# Sus scrofa UBR7 Ubiquitin protein ligase E3 component n-recognin 7

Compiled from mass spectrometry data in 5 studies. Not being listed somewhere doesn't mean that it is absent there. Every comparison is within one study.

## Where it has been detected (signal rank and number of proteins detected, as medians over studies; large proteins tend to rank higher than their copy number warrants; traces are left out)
- cecum: rank 2400 of 3500 (1 study)
- liver: rank 3100 of 5600 (1 study)
- lung: rank 3500 of 6100 (1 study)
- pancreas: rank 3600 of 6000 (1 study)
- pancreatic ductal organoids: rank 4400 of 8300 (1 study)